Neurospora crassa rad23 (UV excision repair protein RAD23) [Q7S306]

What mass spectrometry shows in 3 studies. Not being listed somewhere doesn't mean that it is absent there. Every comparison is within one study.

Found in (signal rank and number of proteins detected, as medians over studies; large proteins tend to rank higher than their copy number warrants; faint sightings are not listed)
conidia: #670 of 3600 (1 study)
cultured cells: #680 of 3200 (2 studies, 630 to 740)
mycelium: #1200 of 3600 (1 study)